## Cavia porcellus CRMP1, Amidohydro-rel domain-containing protein [A0A286XFC0]

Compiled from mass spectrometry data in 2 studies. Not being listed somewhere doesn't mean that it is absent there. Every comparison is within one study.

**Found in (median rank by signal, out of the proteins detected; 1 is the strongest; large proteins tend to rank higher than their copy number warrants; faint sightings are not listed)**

retina [#240 of 6600 (1 study)]
cochlea [#620 of 1300 (1 study)]
choroid [#2700 of 6700 (1 study)]
sclera [#3600 of 6100 (1 study)]